## Metabolites identified across pooled tissues of black nightshade (Solanum nigrum)

Black nightshade (Solanum nigrum) is a weedy member of the tomato and potato family, known for steroidal glycosides and alkaloids. Several of its tissues were analysed by liquid chromatography with tandem mass spectrometry. The compounds were named by matching fragment spectra to reference libraries, with redundant spectra removed.

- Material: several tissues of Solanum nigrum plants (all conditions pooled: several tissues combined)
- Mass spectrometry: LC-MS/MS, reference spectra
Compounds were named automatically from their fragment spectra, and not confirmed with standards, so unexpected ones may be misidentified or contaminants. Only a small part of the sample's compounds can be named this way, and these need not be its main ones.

- 2-Isopropylmalic acid
- 5'-Methylthioadenosine
- Adenine
- Choline
- Citric acid
- Dehydroascorbic acid
- Dihydroactinidiolide
- Diosgenin
- Feruloyl malate
- Feruloylputrescine
- Feruloyltyramine
- Guanosine
- Jasmonic acid
- Loliolide
- Malic acid
- N-Acetylphenylalanine
- N-Acetyltryptophan
- N-Formylkynurenine
- N6-Threonylcarbamoyladenosine
- Nicotinamide riboside
- Phenylalanine
- Phenylethanolamine
- Phosphocholine
- Pyridoxal
- Pyridoxine
- Quinic acid
- Riboflavin
- Syringaldehyde
- Syringic acid
- Tigogenin
- Tryptophan

The steroidal sapogenins diosgenin and tigogenin fit the steroidal glycosides typical of the genus. Feruloyltyramine and feruloylputrescine are hydroxycinnamic acid amides common in the nightshade family, and loliolide and dihydroactinidiolide are breakdown products of carotenoids. Names come from library matching alone and are not ranked by amount, so this is a partial list and not a full inventory of the plant's metabolites.